== Plug_translocon domain-containing protein (SEC61A1), Gallus gallus ==

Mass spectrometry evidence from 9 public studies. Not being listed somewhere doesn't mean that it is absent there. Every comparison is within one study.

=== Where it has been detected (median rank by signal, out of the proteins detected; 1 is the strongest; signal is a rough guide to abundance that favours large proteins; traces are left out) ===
• liver	rank 400 of 5300 (1 study)
• chondrogenic micromass culture	rank 500 of 5900 (1 study)
• DT40 cells	rank 870 of 5100 (2 studies, 840 to 900)
• embryonic fibroblasts	rank 610 of 2300 (1 study)
• midbrain	rank 1200 of 5800 (1 study)
• bursa of Fabricius (Gallus gallus with Reticuloendotheliosis virus)	rank 1500 of 5600 (1 study)
• brain	rank 2100 of 6300 (1 study)

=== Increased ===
• chondrogenic micromass cultures from chicken embryonic limb bud chondroprogenitor cells | day 15 vs day 1 of chondrogenic culture | 2.2× (n=3)
• chondrogenic micromass cultures from chicken embryonic limb bud chondroprogenitor cells | day 6 vs day 1 of chondrogenic culture | 2.6× (n=3)

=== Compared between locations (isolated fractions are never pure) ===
• Gallus gallus embryo cells | migrasomes (collagen) vs cell body | 3.2× higher (n=3)